== Sus scrofa mitochondrial import receptor subunit TOM22 homolog (XP_003126064.4) ==

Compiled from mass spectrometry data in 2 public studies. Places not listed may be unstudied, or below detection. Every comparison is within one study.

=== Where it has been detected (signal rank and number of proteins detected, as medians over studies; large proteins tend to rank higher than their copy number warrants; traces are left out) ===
* heart | rank 960 of 1700 (1 study)
* skeletal muscle (thigh) | rank 1000 of 1700 (1 study)
* skeletal muscle (upper arm) | rank 1100 of 1600 (1 study)
* skeletal muscle | rank 1400 of 2100 (1 study)